## hslV (ATP-dependent protease subunit HslV), Helicobacter pylori

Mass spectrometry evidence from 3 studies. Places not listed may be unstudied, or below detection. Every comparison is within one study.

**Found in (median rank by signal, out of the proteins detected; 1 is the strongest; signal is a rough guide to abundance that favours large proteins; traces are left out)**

* cultured cells — no. 500 of 1100 (3 studies, 440 to 640)

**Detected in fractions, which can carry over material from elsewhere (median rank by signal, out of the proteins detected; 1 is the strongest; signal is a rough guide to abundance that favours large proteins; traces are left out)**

* cultured cells, shaving supernatant — no. 230 of 800 (1 study)

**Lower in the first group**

* trypsin shaving vs no trypsin, 10 min, unfixed cells [shaving supernatant of live Helicobacter pylori strain J99 cells]: 1.7-fold (n=4)
* trypsin shaving vs no trypsin, 20 min, unfixed cells [shaving supernatant of live Helicobacter pylori strain J99 cells]: 2.1-fold (n=4)
* trypsin shaving vs no trypsin, 30 min, unfixed cells [shaving supernatant of live Helicobacter pylori strain J99 cells]: 1.9-fold (n=4)